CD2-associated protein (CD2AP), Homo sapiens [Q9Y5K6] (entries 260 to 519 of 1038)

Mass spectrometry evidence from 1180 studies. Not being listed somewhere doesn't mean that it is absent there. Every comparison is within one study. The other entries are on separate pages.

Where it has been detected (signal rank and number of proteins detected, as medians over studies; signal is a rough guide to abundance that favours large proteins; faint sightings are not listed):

* OSU-CLL cells; rank 520 of 840 (1 study)
* Panc-1 cells; rank 1400 of 5900 (7 studies, 820 to 2100)
* SW620 cells; rank 1500 of 6700 (4 studies, 1000 to 1600)
* pancreatic tumor; rank 1300 of 5100 (4 studies, 1100 to 1700)
* Flp-In T-REx 293 cells; rank 1600 of 8300 (1 study)
* N/TERT keratinocytes; rank 1200 of 4700 (1 study)
* HaCaT cells; rank 1500 of 7100 (4 studies, 680 to 1800)
* lymph node perfusate; rank 700 of 1500 (1 study)
* A549 cells (Homo sapiens with Influenza B virus); rank 1300 of 5300 (1 study)
* KM12L4a cells; rank 1400 of 5600 (1 study)
* Huh7 cells; rank 1600 of 7400 (9 studies, middle half 1300 to 2300)
* SD-1 cells; rank 1400 of 5700 (1 study)
* foreskin fibroblasts; rank 1600 of 7200 (1 study)
* glioma stem cells; rank 1600 of 7000 (3 studies, 770 to 2200)
* SW1463 cells; rank 1700 of 8600 (1 study)
* exocrine pancreas; rank 1400 of 5800 (2 studies, 1400 to 1500)
* T24 cells; rank 1400 of 5700 (3 studies, 840 to 1600)
* colon; rank 1200 of 4400 (6 studies, 330 to 1500)
* HFFF-TERT fibroblasts (Homo sapiens with Vaccinia virus); rank 1600 of 6900 (2 studies, 1200 to 1900)
* cancer cell lines; rank 1600 of 6900 (2 studies, 410 to 2700)
* P12-ICHIKAWA cells; rank 1100 of 3300 (1 study)
* RPE1 cells; rank 1200 of 3800 (4 studies, 970 to 1700)
* organotypic epidermis; rank 1500 of 6700 (1 study)
* CD4+ T cells; rank 1700 of 7700 (3 studies, 1100 to 3500)
* UPMM3 cells; rank 1100 of 3200 (1 study)
* ME-1 cells; rank 1400 of 5800 (1 study)
* A549 cells; rank 1500 of 6300 (28 studies, middle half 1000 to 2100)
* occipital artery; rank 1200 of 4200 (1 study)
* HFFF-TERT fibroblasts; rank 1600 of 6900 (2 studies, 1200 to 1900)
* keratinocytes; rank 1200 of 4100 (6 studies, 640 to 1500)
* SK-OV-3 cells; rank 1200 of 3900 (5 studies, 450 to 1800)
* endometrial organoids; rank 630 of 1100 (1 study)
* KG-1 cells; rank 1500 of 6000 (1 study)
* H9 embryonic stem cells; rank 1300 of 4600 (1 study)
* H1975 cells; rank 1100 of 3000 (1 study)
* SCC61 cells; rank 1100 of 3300 (1 study)
* pancreatic ductal adenocarcinoma xenograft (Homo sapiens with Mus musculus); rank 1000 of 2800 (1 study)
* iPSC-derived microglia; rank 1600 of 6500 (3 studies, 840 to 1900)
* dermal lymphatic endothelial cells; rank 1300 of 4600 (1 study)
* DAOY cells; rank 1500 of 5900 (2 studies, 1100 to 1900)
* pancreatic cancer cells; rank 1700 of 7000 (2 studies, 1300 to 2000)
* pancreatic islets; rank 1300 of 4700 (3 studies, 610 to 1600)
* MM.1S cells; rank 1500 of 5400 (7 studies, 380 to 2400)
* breast tumor; rank 1300 of 4400 (6 studies, 400 to 2000)
* chronic lymphocytic leukemia cells; rank 1200 of 3800 (3 studies, 850 to 1400)
* KBM-7 cells; rank 1700 of 7500 (1 study)
* fibroblastic foci; rank 1000 of 2700 (1 study)
* H1299 cells; rank 1700 of 7300 (3 studies, 1200 to 2000)
* HPNE cells; rank 1400 of 4900 (1 study)
* bronchial epithelial cells; rank 1200 of 3700 (3 studies, 1000 to 2000)
* induced regulatory T cells; rank 1200 of 3500 (1 study)
* pancreas; rank 1200 of 3600 (6 studies, 820 to 1800)
* A549-ACE2 cells (Homo sapiens with Severe acute respiratory syndrome coronavirus 2); rank 1500 of 5700 (3 studies, 550 to 1900)
* SK-N-BE(2) cells; rank 1600 of 6600 (2 studies, 820 to 2500)
* cultured cancer cells; rank 1900 of 8300 (1 study)
* Hs 578T cells; rank 1500 of 5600 (2 studies, 810 to 2300)
* esophagus; rank 1400 of 4600 (4 studies, 1300 to 1900)
* NCI-H1975 cells; rank 1500 of 5500 (2 studies, 1200 to 1900)
* WaGa cells (Homo sapiens with Merkel cell polyomavirus); rank 1300 of 4200 (1 study)
* SU.86.86 cells; rank 1800 of 7900 (1 study)
* cervical squamous cell carcinoma cells; rank 1600 of 6300 (1 study)
* endothelial colony forming cells; rank 1900 of 8300 (1 study)
* heart left ventricle; rank 1700 of 6800 (2 studies, 1400 to 2000)
* CD8+ T cells; rank 1100 of 2600 (1 study)
* PeTa cells; rank 1200 of 3700 (1 study)
* pancreatic stroma; rank 1500 of 5300 (1 study)
* regulatory T cells; rank 1100 of 3100 (1 study)
* Jurkat cells; rank 1500 of 5600 (19 studies, middle half 1400 to 1900)
* Capan-2 cells; rank 1000 of 2400 (3 studies, 910 to 1200)
* 3D intestinal model (Homo sapiens with Entamoeba histolytica); rank 730 of 1200 (1 study)
* 293T cells; rank 1500 of 5400 (2 studies, 980 to 2100)
* alveolar type 2 epithelial cells; rank 1100 of 2600 (1 study)
* synovial membrane; rank 1700 of 7000 (1 study)
* ALL-SIL cells; rank 1200 of 3300 (1 study)
* A549-ACE2 cells; rank 1600 of 5700 (3 studies, 670 to 1900)
* ileum; rank 1200 of 3500 (1 study)
* Kasumi-1 cells; rank 1400 of 4500 (3 studies, 1100 to 2200)
* bone marrow plasma cells; rank 1500 of 4900 (2 studies, 510 to 2400)
* Huh7 cells (Homo sapiens with MERS coronavirus); rank 1700 of 6900 (1 study)
* KYSE-270 cells; rank 1900 of 8300 (1 study)
* SW480 cells; rank 1700 of 6700 (8 studies, middle half 1500 to 2200)
* kidney; rank 1200 of 3200 (7 studies, 510 to 2000)
* breast; rank 1600 of 5900 (3 studies, 1300 to 2400)
* liver metastasis; rank 1800 of 7000 (1 study)
* mobilized peripheral blood CD34+ cells; rank 2000 of 8300 (1 study)
* bronchoalveolar lavage fluid; rank 940 of 1900 (2 studies, 900 to 980)
* gingival crevicular fluid (Homo sapiens with microbial community); rank 1100 of 2500 (1 study)
* KM12 cells; rank 1600 of 5500 (2 studies, 1300 to 2000)
* iPS cells; rank 1300 of 3800 (4 studies, 1100 to 1900)
* AC16 cells; rank 1700 of 6500 (2 studies, 1700 to 1800)
* low-grade serous ovarian cancer cells; rank 1300 of 3400 (1 study)
* intermediate monocytes; rank 1400 of 4100 (1 study)
* ES-2 cells; rank 1500 of 4800 (1 study)
* UMRC-2 cells; rank 1100 of 2400 (1 study)
* SW48 cells; rank 1300 of 3400 (1 study)
* CCRF-CEM cells; rank 1300 of 3600 (1 study)
* reticulocytes; rank 750 of 1200 (1 study)
* HK-2 cells; rank 1500 of 4600 (2 studies)
* H460 cells; rank 1500 of 4800 (2 studies)
* proximal tubular epithelial cells; rank 1800 of 6400 (1 study)
* HPB-ALL cells; rank 1300 of 3200 (1 study)
* tonsil; rank 1600 of 5000 (1 study)
* placenta; rank 1100 of 2500 (1 study)
* QBI-293 cells; rank 1800 of 7000 (1 study)
* U251 cells; rank 1800 of 6600 (2 studies, 1700 to 1900)
* mesenchymal stem cells; rank 1800 of 6300 (3 studies, 1500 to 3100)
* RT-112 cells; rank 1100 of 2600 (2 studies, 780 to 1500)
* pluripotent stem cells; rank 1700 of 5600 (1 study)
* retinal pigment epithelium; rank 1900 of 7100 (1 study)
* astrocytes (Homo sapiens with Severe acute respiratory syndrome coronavirus 2); rank 1700 of 5600 (1 study)
* A549 cells (Homo sapiens with Severe acute respiratory syndrome coronavirus 2); rank 1400 of 4100 (4 studies, 700 to 2000)
* HPDE cells; rank 1100 of 2500 (1 study)
* 786-O cells; rank 980 of 1900 (2 studies, 700 to 1300)
* tear fluid; rank 1200 of 3000 (5 studies, 760 to 1500)
* LOUCY cells; rank 1400 of 3600 (1 study)
* subcutaneous adipose tissue; rank 1600 of 4800 (2 studies, 1500 to 1600)
* NCH82 cells; rank 1200 of 2600 (1 study)
* exocrine pancreas parenchyma; rank 1700 of 5900 (1 study)
* iPSC-derived astrocytes; rank 1900 of 6800 (4 studies, 1700 to 3700)
* placenta barrier model; rank 1900 of 7000 (1 study)
* umbilical vein endothelial cells; rank 1700 of 5600 (4 studies, 1400 to 2900)
* imBMEP-A cells; rank 1400 of 3500 (1 study)
* HSB-2 cells; rank 1300 of 3300 (1 study)
* H4 cells; rank 1600 of 5100 (1 study)
* pericytes; rank 1800 of 6500 (1 study)
* lung adenocarcinoma cells; rank 1900 of 7100 (2 studies, 1300 to 2600)
* 2102Ep cells; rank 1300 of 3200 (1 study)
* iPSC-derived astrocytes (Homo sapiens with JC polyomavirus); rank 2000 of 7600 (1 study)
* RS4;11 cells; rank 1800 of 5800 (1 study)
* OCI-AML2 cells; rank 1700 of 5200 (2 studies, 1600 to 1800)
* H1944 cells; rank 1200 of 2700 (1 study)
* UPMM2 cells; rank 1300 of 3000 (1 study)
* kidney organoids; rank 1400 of 3800 (2 studies, 1000 to 1900)
* HEK293A cells; rank 1500 of 4400 (1 study)
* PEER cells; rank 1400 of 3400 (1 study)
* SUIT-2 cells; rank 1100 of 2300 (2 studies, 860 to 1400)
* jejunal enterocytes; rank 1800 of 6200 (1 study)
* maternal-fetal contact region; rank 810 of 1200 (1 study)
* SCC13 cells; rank 1500 of 4400 (1 study)
* activated CD4+ T cells; rank 1400 of 3400 (1 study)
* lung; rank 1500 of 4000 (8 studies, middle half 1300 to 1600)
* A-498 cells; rank 1700 of 5300 (2 studies, 1500 to 1900)
* lung tumor; rank 1600 of 4700 (5 studies, 920 to 2500)
* C1R cells; rank 1100 of 2200 (1 study)
* HepG2 cells; rank 1800 of 6000 (20 studies, middle half 1300 to 2300)
* NB1 cells; rank 2200 of 8300 (2 studies, 1900 to 2400)
* HBEC3-KT cells; rank 1600 of 4600 (1 study)
* pancreatic stellate cells; rank 1600 of 4200 (1 study)
* HEK293T cells; rank 1800 of 5600 (39 studies, middle half 1200 to 2300)
* LX-2 cells; rank 2000 of 7300 (2 studies, 1600 to 2500)
* NCM460 cells; rank 880 of 1300 (1 study)
* mesangial cells; rank 2000 of 6800 (1 study)
* myoblasts; rank 1400 of 3400 (1 study)
* Burkitt lymphoma tumor; rank 1700 of 4900 (1 study)
* amnion; rank 1100 of 2100 (1 study)
* HL-60 cells; rank 1800 of 5700 (3 studies, 1400 to 3400)
* skin fibroblasts; rank 1600 of 4400 (7 studies, 820 to 2700)
* HCA2 fibroblasts; rank 1100 of 2000 (1 study)
* head and neck squamous cell carcinoma tumor; rank 2300 of 9200 (1 study)
* SUM159PT cells; rank 1800 of 5600 (5 studies, 810 to 3100)
* PC-3 cells; rank 2000 of 6400 (9 studies, middle half 1200 to 2300)
* leukemic stem/progenitor cells; rank 2200 of 7800 (1 study)
* MCF10A cells; rank 1600 of 4500 (10 studies, middle half 1600 to 1800)
* liver microtissues; rank 890 of 1300 (1 study)
* PEO1 cells; rank 1900 of 6300 (1 study)
* monocyte-derived macrophages; rank 1900 of 5700 (4 studies, 880 to 3100)
* sperm; rank 1500 of 3600 (4 studies, 660 to 3200)
* iPSC-derived myoblasts; rank 1900 of 5700 (1 study)
* EBC-1 cells; rank 1700 of 5000 (2 studies, 900 to 2600)
* hematopoietic stem cells; rank 1500 of 3500 (1 study)
* SUP-T1 cells; rank 1300 of 2700 (2 studies, 1200 to 1400)
* HAP1 cells; rank 2100 of 7100 (10 studies, middle half 1400 to 2500)
* OMM2.3 cells; rank 1400 of 3300 (1 study)
* pancreatic β-like cell spheroids; rank 1200 of 2400 (1 study)
* nasal epithelium ALI culture (Homo sapiens with Severe acute respiratory syndrome coronavirus 2); rank 1600 of 4300 (1 study)
* PANC-1 and stellate cell co-culture; rank 1200 of 2200 (1 study)
* myoblasts (Homo sapiens with Zika virus); rank 1400 of 3300 (1 study)
* alveoli; rank 940 of 1400 (1 study)
* jejunal mucosa; rank 2000 of 6400 (1 study)
* liver sinusoidal endothelial cells; rank 2100 of 6800 (1 study)
* valve interstitial cells; rank 2200 of 7600 (1 study)
* epidermis of skin equivalent; rank 1500 of 3700 (1 study)
* SK-N-SH cells (Homo sapiens with Severe acute respiratory syndrome coronavirus 2); rank 1700 of 4600 (1 study)
* blood outgrowth endothelial cells; rank 2300 of 8300 (1 study)
* skin organoid epidermis; rank 2100 of 7100 (1 study)
* astrocytes; rank 1800 of 4800 (2 studies, 1700 to 1800)
* astrocytes (Homo sapiens with Human immunodeficiency virus 1 with Severe acute respiratory syndrome coronavirus 2); rank 1900 of 5600 (1 study)
* MNT-1 cells; rank 1900 of 5800 (2 studies, 1800 to 2000)
* dental pulp stem cells; rank 1700 of 4400 (1 study)
* nasal epithelium ALI culture; rank 1700 of 4300 (1 study)
* THP-1 cells; rank 1900 of 5500 (14 studies, middle half 1700 to 2100)
* induced hepatocytes; rank 2000 of 5900 (1 study)
* MCF-7 cells; rank 1900 of 5200 (26 studies, middle half 1600 to 2300)
* NCI-H292 cells; rank 2000 of 6000 (1 study)
* BJ-5ta cells; rank 2100 of 6400 (1 study)
* microglia; rank 2200 of 7200 (1 study)
* iPSC-derived cardiomyocyte differentiation culture; rank 1700 of 4400 (1 study)
* trophectoderm stem cells; rank 1400 of 3000 (1 study)
* THP-1 macrophages; rank 1800 of 4800 (6 studies, 1200 to 3200)
* UM-UC-3 cells; rank 1700 of 4100 (2 studies, 1200 to 2200)
* MIA PaCa-2 cells; rank 2100 of 6100 (8 studies, middle half 1400 to 2200)
* A549-ACE2 cells (Homo sapiens with Severe acute respiratory syndrome-related coronavirus); rank 2000 of 5700 (1 study)
* VM-Cub-1 cells; rank 1300 of 2400 (1 study)
* left ventricle; rank 2100 of 6200 (3 studies, 1500 to 2500)
* bone marrow mesenchymal stem cells; rank 2000 of 5500 (2 studies, 1400 to 2500)
* NCI-H2030 cells; rank 2000 of 5600 (2 studies, 1500 to 2500)
* SK-MEL-147 cells; rank 2400 of 8000 (1 study)
* aortic endothelial cells; rank 2100 of 6100 (2 studies, 1400 to 2800)
* nasal mucosa; rank 1700 of 4000 (1 study)
* colorectal adenoma; rank 1900 of 5200 (2 studies, 1500 to 2400)
* A375R cells; rank 2000 of 5600 (1 study)
* lentoid bodies; rank 2500 of 8700 (1 study)
* brain microvascular endothelial cells; rank 1900 of 4900 (5 studies, 1700 to 2500)
* KM12C cells; rank 2200 of 6800 (1 study)
* HT-1080 cells; rank 1900 of 5000 (5 studies, 1300 to 2300)
* NB4 cells; rank 1900 of 4900 (2 studies, 1200 to 2600)
* iPSC-derived neurons; rank 2200 of 6900 (3 studies, 510 to 4600)
* 92-1 cells; rank 1500 of 2900 (1 study)
* SeAx cells; rank 1600 of 3500 (1 study)
* C-28/I2 cells; rank 1700 of 3800 (1 study)
* HFFF-TERT fibroblasts (Homo sapiens with human cytomegalovirus); rank 2100 of 5800 (1 study)
* AML blasts; rank 2100 of 5800 (2 studies, 1700 to 2500)
* BLM cells; rank 2400 of 7700 (1 study)
* MOLT-16 cells; rank 1600 of 3400 (1 study)
* LS174T cells; rank 1900 of 4700 (2 studies, 1200 to 2600)
* OCI cells; rank 1500 of 2900 (1 study)
* umbilical cord blood; rank 1300 of 2200 (1 study)
* iPSC-derived endothelial cells; rank 2300 of 6700 (1 study)
* MD55A3 cells; rank 2400 of 7700 (1 study)
* breast cell lines; rank 1400 of 2300 (1 study)
* UPMD2 cells; rank 1600 of 3200 (1 study)
* A375 cells; rank 2200 of 6000 (12 studies, middle half 1600 to 2600)
* THP-1 cells (Homo sapiens with Mycobacterium marinum); rank 1500 of 3100 (1 study)
* H226 cells; rank 1600 of 3100 (1 study)
* dermal fibroblasts; rank 2100 of 5800 (6 studies, 500 to 2600)
* prostate cancer cells; rank 2600 of 8400 (2 studies, 1700 to 3500)
* SIG-M5 cells; rank 2100 of 5800 (1 study)
* oral squamous cell carcinoma; rank 1900 of 4600 (1 study)
* U937 cells; rank 2100 of 5400 (6 studies, 1500 to 3600)
* KM12SM cells; rank 2300 of 6700 (1 study)
* articular chondrocytes; rank 2400 of 7200 (1 study)
* jejunal enteroids; rank 2300 of 6700 (1 study)
* cardiac endothelial cells; rank 2600 of 8400 (1 study)
* OV231 cells; rank 2400 of 7200 (1 study)
* Merkel cell carcinoma xenograft tumor (Homo sapiens with Mus musculus); rank 2900 of 11000 (1 study)
* RPMI-8226 cells; rank 2300 of 6200 (2 studies, 2100 to 2400)
* MKN cells; rank 1400 of 2200 (1 study)
* liver endothelial cells; rank 2600 of 8400 (1 study)
* H1792 cells; rank 1500 of 2900 (1 study)
* HFF-1 cells; rank 2400 of 7200 (2 studies, 2000 to 2900)
* transplanted colon organoids; rank 2000 of 4700 (1 study)
* urine; rank 1400 of 2200 (3 studies, 570 to 1400)
* HEL cells; rank 2100 of 5500 (1 study)
* myocardium; rank 2200 of 6000 (1 study)
* QH cells; rank 1700 of 3500 (1 study)
* iPSC-derived cardiomyocytes; rank 2300 of 6400 (4 studies, 2200 to 3700)
* PL-21 cells; rank 2200 of 5700 (1 study)
* melanoma; rank 2500 of 7300 (3 studies, 2100 to 3000)
* primary hepatocytes; rank 2200 of 5400 (2 studies, 2100 to 2200)
* ascending colon; rank 1400 of 2300 (1 study)